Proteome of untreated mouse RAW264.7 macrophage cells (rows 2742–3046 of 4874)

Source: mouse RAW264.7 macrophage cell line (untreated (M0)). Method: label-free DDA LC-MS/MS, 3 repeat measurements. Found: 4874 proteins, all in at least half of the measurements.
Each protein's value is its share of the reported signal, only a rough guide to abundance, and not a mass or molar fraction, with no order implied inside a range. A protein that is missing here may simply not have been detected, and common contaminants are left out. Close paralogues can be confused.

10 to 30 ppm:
gene	description
Actr10	Actin-related protein 10
Adam9	Disintegrin and metalloproteinase domain-containing protein 9
Add3	Gamma-adducin
Ahcyl2	Putative adenosylhomocysteinase 3
Akap13	A-kinase anchor protein 13
Alg2	Alpha-1,3/1,6-mannosyltransferase ALG2
Ap1g2	AP-1 complex subunit gamma-like 2
Apip	Methylthioribulose-1-phosphate dehydratase
Apoo	MICOS complex subunit Mic26
Araf	Serine/threonine-protein kinase A-Raf
Arhgap27	Rho GTPase-activating protein 27
Arl2	ADP-ribosylation factor-like protein 2
Arnt	Aryl hydrocarbon receptor nuclear translocator
Atad2	ATPase family AAA domain-containing protein 2
Ate1	Arginyl-tRNA--protein transferase 1
Atxn2	Ataxin-2
Atxn3	Ataxin-3
Aurkb	Aurora kinase B
Bak1	Bcl-2 homologous antagonist/killer
Basp1	Brain acid soluble protein 1
Bles03	UPF0696 protein C11orf68 homolog
Bloc1s3	Biogenesis of lysosome-related organelles complex 1 subunit 3
Bud23	18S rRNA (guanine-N(7))-methyltransferase
C3	Complement C3
Casp7	Caspase-7
Cbr4	3-oxoacyl-[acyl-carrier-protein] reductase
Ccs	Copper chaperone for superoxide dismutase
Cd2bp2	CD2 antigen cytoplasmic tail-binding protein 2
Cd72	B-cell differentiation antigen CD72
Cdc16	Cell division cycle protein 16 homolog
Cdc23	Cell division cycle protein 23 homolog
Cdc42bpb	Serine/threonine-protein kinase MRCK beta
Cdipt	CDP-diacylglycerol--inositol 3-phosphatidyltransferase
Cdk14	Cyclin-dependent kinase 14
Cdk5rap3	CDK5 regulatory subunit-associated protein 3
Cdkn2aip	CDKN2A-interacting protein
Cetn2	Centrin-2
Chchd6	MICOS complex subunit Mic25
Chd1	Chromodomain-helicase-DNA-binding protein 1
Chid1	Chitinase domain-containing protein 1
Ciao2b	Cytosolic iron-sulfur assembly component 2B
Clns1a	Methylosome subunit pICln
Cnot9	CCR4-NOT transcription complex subunit 9
Cnpy4	Protein canopy homolog 4
Coa3	Cytochrome c oxidase assembly factor 3 homolog, mitochondrial
Commd10	COMM domain-containing protein 10
Commd9	COMM domain-containing protein 9
Coq6	Ubiquinone biosynthesis monooxygenase COQ6, mitochondrial
Coq7	NADPH-dependent 3-demethoxyubiquinone 3-hydroxylase, mitochondrial
Cr1l	Complement component receptor 1-like protein
Ctcf	Transcriptional repressor CTCF
Ctdp1	RNA polymerase II subunit A C-terminal domain phosphatase
Dcaf8	DDB1- and CUL4-associated factor 8
Dcun1d5	DCN1-like protein 5
Ddx31	ATP-dependent DNA helicase DDX31
Dido1	Death-inducer obliterator 1
Dip2a	Disco-interacting protein 2 homolog A
Dip2b	Disco-interacting protein 2 homolog B
Dlg1	Disks large homolog 1
Dnajb4	DnaJ homolog subfamily B member 4
Dph5	Diphthine methyl ester synthase
Dus3l	tRNA-dihydrouridine(47) synthase [NAD(P)(+)]-like
Dync1li2	Cytoplasmic dynein 1 light intermediate chain 2
Ech1	Delta(3,5)-Delta(2,4)-dienoyl-CoA isomerase, mitochondrial
Eci2	Enoyl-CoA delta isomerase 2
Edc3	Enhancer of mRNA-decapping protein 3
Eif2d	Eukaryotic translation initiation factor 2D
Eloa	Elongin-A
Elp4	Elongator complex protein 4
Enoph1	Enolase-phosphatase E1
Epsti1	Epithelial-stromal interaction protein 1
Exoc5	Exocyst complex component 5
Fam3c	Protein FAM3C
Fam91a1	Protein FAM91A1
Fgd4	FYVE, RhoGEF and PH domain-containing protein 4
Fnta	Protein farnesyltransferase/geranylgeranyltransferase type-1 subunit alpha
Fundc2	FUN14 domain-containing protein 2
Furin	Furin
Fxn	Frataxin, mitochondrial
Gabpb2	GA-binding protein subunit beta-2
Gadd45gip1	Large ribosomal subunit protein mL64
Gale	UDP-glucose 4-epimerase
Gfm2	Ribosome-releasing factor 2, mitochondrial
Golga4	Golgin subfamily A member 4
Golph3l	Golgi phosphoprotein 3-like
Grhpr	Glyoxylate reductase/hydroxypyruvate reductase
Gtf2e1	General transcription factor IIE subunit 1
Gtf3c4	General transcription factor 3C polypeptide 4
Gyg1	Glycogenin-1
Gys1	Glycogen [starch] synthase, muscle
Haus7	HAUS augmin-like complex subunit 7
Hdhd2	Haloacid dehalogenase-like hydrolase domain-containing protein 2
Helb	DNA helicase B
Hs1bp3	HCLS1-binding protein 3
Htt	Huntingtin
Ifrd1	Interferon-related developmental regulator 1
Imp3	U3 small nucleolar ribonucleoprotein protein IMP3
Imp4	U3 small nucleolar ribonucleoprotein protein IMP4
Inpp1	Inositol polyphosphate 1-phosphatase
IntS13	Integrator complex subunit 13
Ints4	Integrator complex subunit 4
Ints7	Integrator complex subunit 7
Irf2bp2	Interferon regulatory factor 2-binding protein 2
Irf3	Interferon regulatory factor 3
Itgav	Integrin alpha-V
Jak1	Tyrosine-protein kinase JAK1
Junb	Transcription factor JunB
Kif2a	Kinesin-like protein KIF2A
Kifc1	Kinesin-like protein KIFC1
Kntc1	Kinetochore-associated protein 1
Krr1	KRR1 small subunit processome component homolog
Larp4	La-related protein 4
Lilrb4a	Leukocyte immunoglobulin-like receptor subfamily B member 4A
Lima1	LIM domain and actin-binding protein 1
Ltv1	Protein LTV1 homolog
Ly9	T-lymphocyte surface antigen Ly-9
Mad1l1	Mitotic spindle assembly checkpoint protein MAD1
Man2a1	Alpha-mannosidase 2
Mbd3	Methyl-CpG-binding domain protein 3
Mcfd2	Multiple coagulation factor deficiency protein 2 homolog
Mcrip1	Mapk-regulated corepressor-interacting protein 1
Mdc1	Mediator of DNA damage checkpoint protein 1
Mettl13	eEF1A lysine and N-terminal methyltransferase
Mfsd1	Lysosomal dipeptide transporter MFSD1
Mia2	Melanoma inhibitory activity protein 2
Micos13	MICOS complex subunit MIC13
Mindy3	Ubiquitin carboxyl-terminal hydrolase MINDY-3
Mlkl	Mixed lineage kinase domain-like protein
Mob4	MOB-like protein phocein
Mpc2	Mitochondrial pyruvate carrier 2
Mre11	Double-strand break repair protein MRE11
Mrfap1	MORF4 family-associated protein 1
Mrpl15	Large ribosomal subunit protein uL15m
Mrpl2	Large ribosomal subunit protein uL2m
Mrpl22	Large ribosomal subunit protein uL22m
Mrpl46	Large ribosomal subunit protein mL46
Mrpl47	Large ribosomal subunit protein uL29m
Mrpl48	Large ribosomal subunit protein mL48
Mrpl49	Large ribosomal subunit protein mL49
Mrpl51	Large ribosomal subunit protein mL51
Mrpl58	Large ribosomal subunit protein mL62
Mrpl9	Large ribosomal subunit protein bL9m
Mrps15	Small ribosomal subunit protein uS15m
Mrps18b	Small ribosomal subunit protein mS40
Mrps21	Small ribosomal subunit protein bS21m
Mt1	Metallothionein-1
Mtatp6	ATP synthase F(0) complex subunit a
Mtnd1	NADH-ubiquinone oxidoreductase chain 1
Mtnd4	NADH-ubiquinone oxidoreductase chain 4
Mtor	Serine/threonine-protein kinase mTOR
Mtpap	Poly(A) RNA polymerase, mitochondrial
Mvd	Diphosphomevalonate decarboxylase
Mycbp	c-Myc-binding protein
Myo10	Unconventional myosin-X
Myo1d	Unconventional myosin-Id
Naa20	N-alpha-acetyltransferase 20
Naa35	N-alpha-acetyltransferase 35, NatC auxiliary subunit
Nab2	NGFI-A-binding protein 2
Nae1	NEDD8-activating enzyme E1 regulatory subunit
Naga	Alpha-N-acetylgalactosaminidase
Ncoa5	Nuclear receptor coactivator 5
Ndufb1	NADH dehydrogenase [ubiquinone] 1 beta subcomplex subunit 1
Nek7	Serine/threonine-protein kinase Nek7
Nfyc	Nuclear transcription factor Y subunit gamma
Nhlrc2	NHL repeat-containing protein 2
Nit1	Deaminated glutathione amidase
Nkrf	NF-kappa-B-repressing factor
Nlrx1	NLR family member X1
Nol9	Polynucleotide 5'-hydroxyl-kinase NOL9
Nop10	H/ACA ribonucleoprotein complex subunit 3
Nosip	Nitric oxide synthase-interacting protein
Nrbp1	Nuclear receptor-binding protein
Numb	Protein numb homolog
Nup43	Nucleoporin Nup43
Nup58	Nucleoporin p58/p45
Odr4	Protein odr-4 homolog
Otud4	OTU domain-containing protein 4
Otud6b	Deubiquitinase OTUD6B
Otulin	Ubiquitin thioesterase otulin
Paf1	RNA polymerase II-associated factor 1 homolog
Pals2	Protein PALS2
Pcbd2	Pterin-4-alpha-carbinolamine dehydratase 2
Pdcd10	Programmed cell death protein 10
Pdcl3	Phosducin-like protein 3
Pdk3	[Pyruvate dehydrogenase (acetyl-transferring)] kinase isozyme 3, mitochondrial
Pdlim2	PDZ and LIM domain protein 2
Pef1	Peflin
Pex14	Peroxisomal membrane protein PEX14
Phpt1	14 kDa phosphohistidine phosphatase
Phyhd1	Phytanoyl-CoA dioxygenase domain-containing protein 1
Pigk	GPI-anchor transamidase
Pign	GPI ethanolamine phosphate transferase 1
Pik3ap1	Phosphoinositide 3-kinase adapter protein 1
Plcb3	1-phosphatidylinositol 4,5-bisphosphate phosphodiesterase beta-3
Plgrkt	Plasminogen receptor (KT)
Poglut2	Protein O-glucosyltransferase 2
Polr2c	DNA-directed RNA polymerase II subunit RPB3
Polr2l	DNA-directed RNA polymerases I, II, and III subunit RPABC5
Ppie	Peptidyl-prolyl cis-trans isomerase E
Ppp1r2	Protein phosphatase inhibitor 2
Ppp1r21	Protein phosphatase 1 regulatory subunit 21
Ppp1r8	Nuclear inhibitor of protein phosphatase 1
Ppp1r9b	Neurabin-2
Ppp2r5a	Serine/threonine-protein phosphatase 2A 56 kDa regulatory subunit alpha isoform
Ppp2r5e	Serine/threonine-protein phosphatase 2A 56 kDa regulatory subunit epsilon isoform
Ppp4c	Serine/threonine-protein phosphatase 4 catalytic subunit
Prkag1	5'-AMP-activated protein kinase subunit gamma-1
Prorsd1	Prolyl-tRNA synthetase associated domain-containing protein 1
Prpf38a	Pre-mRNA-splicing factor 38A
Prune1	Exopolyphosphatase PRUNE1
Ptges2	Prostaglandin E synthase 2
Ptgr1	Prostaglandin reductase 1
Ptgr2	Prostaglandin reductase 2
Ptgs2	Prostaglandin G/H synthase 2
Ptk2	Focal adhesion kinase 1
Ptpn2	Tyrosine-protein phosphatase non-receptor type 2
Pycr1	Pyrroline-5-carboxylate reductase 1, mitochondrial
Q3TQI7	Splicing factor C9orf78 homolog
Rab34	Ras-related protein Rab-34
Rab35	Ras-related protein Rab-35
Rab5a	Ras-related protein Rab-5A
Rab5b	Ras-related protein Rab-5B
Rab8a	Ras-related protein Rab-8A
Rab9a	Ras-related protein Rab-9A
Rassf2	Ras association domain-containing protein 2
Rbbp6	E3 ubiquitin-protein ligase RBBP6
Rbm27	RNA-binding protein 27
Rbm42	RNA-binding protein 42
Riok2	Serine/threonine-protein kinase RIO2
Rnaseh2b	Ribonuclease H2 subunit B
Rock1	Rho-associated protein kinase 1
Rp2	Protein XRP2
Rpe	Ribulose-phosphate 3-epimerase
Rpp30	Ribonuclease P protein subunit p30
Rprd2	Regulation of nuclear pre-mRNA domain-containing protein 2
Rras	Ras-related protein R-Ras
Runx1	Runt-related transcription factor 1
Saal1	Protein SAAL1
Scamp1	Secretory carrier-associated membrane protein 1
Scyl1	N-terminal kinase-like protein
Sec11c	Signal peptidase complex catalytic subunit SEC11C
Sec23a	Protein transport protein Sec23A
Serf2	Small EDRK-rich factor 2
Sf3b4	Splicing factor 3B subunit 4
Sfr1	Swi5-dependent recombination DNA repair protein 1 homolog
Shcbp1	SHC SH2 domain-binding protein 1
Sik3	Serine/threonine-protein kinase SIK3
Sipa1	Signal-induced proliferation-associated protein 1
Sirt2	NAD-dependent protein deacetylase sirtuin-2
Slc15a4	Solute carrier family 15 member 4
Slc23a2	Solute carrier family 23 member 2
Slc25a10	Mitochondrial dicarboxylate carrier
Slc7a1	High affinity cationic amino acid transporter 1
Slfn9	Schlafen family member 9
Slx9	Ribosome biogenesis protein SLX9 homolog
Smad2	Mothers against decapentaplegic homolog 2
Smpd4	Sphingomyelin phosphodiesterase 4
Spn	Leukosialin
Srek1	Splicing regulatory glutamine/lysine-rich protein 1
Srp14	Signal recognition particle 14 kDa protein
Strn	Striatin
Stx5	Syntaxin-5
Stx8	Syntaxin-8
Supv3l1	ATP-dependent RNA helicase SUPV3L1, mitochondrial
Syk	Tyrosine-protein kinase SYK
Syvn1	E3 ubiquitin-protein ligase synoviolin
Tacc1	Transforming acidic coiled-coil-containing protein 1
Tank	TRAF family member-associated NF-kappa-B activator
Tbcc	Tubulin-specific chaperone C
Tcf12	Transcription factor 12
Tent4b	Terminal nucleotidyltransferase 4B
Them6	Protein THEM6
Thg1l	Probable tRNA(His) guanylyltransferase
Timm8b	Mitochondrial import inner membrane translocase subunit Tim8 B
Tmed4	Transmembrane emp24 domain-containing protein 4
Tmem14c	Transmembrane protein 14C
Tmlhe	Trimethyllysine dioxygenase, mitochondrial
Tmx2	Thioredoxin-related transmembrane protein 2
Tnfrsf1b	Tumor necrosis factor receptor superfamily member 1B
Tp53bp1	TP53-binding protein 1
Tpm1	Tropomyosin alpha-1 chain
Trex1	Three-prime repair exonuclease 1
Trim56	E3 ubiquitin-protein ligase TRIM56
Ttc1	Tetratricopeptide repeat protein 1
Txn2	Thioredoxin, mitochondrial
Txndc9	Thioredoxin domain-containing protein 9
Ubash3b	Ubiquitin-associated and SH3 domain-containing protein B
Ube2e2	Ubiquitin-conjugating enzyme E2 E2
Ube3c	Ubiquitin-protein ligase E3C
Ubfd1	Ubiquitin domain-containing protein UBFD1
Ubxn4	UBX domain-containing protein 4
Unc119	Protein unc-119 homolog A
Uprt	Uracil phosphoribosyltransferase homolog
Usp10	Ubiquitin carboxyl-terminal hydrolase 10
Vhl	von Hippel-Lindau disease tumor suppressor
Vps26c	Vacuolar protein sorting-associated protein 26C
Vps28	Vacuolar protein sorting-associated protein 28 homolog
Vps50	Syndetin
Wbp2	WW domain-binding protein 2
Ythdc1	YTH domain-containing protein 1
Zc3h14	Zinc finger CCCH domain-containing protein 14
Zcchc8	Zinc finger CCHC domain-containing protein 8
Znf22	Zinc finger protein 22
Znf326	DBIRD complex subunit ZNF326
Zwilch	Protein zwilch homolog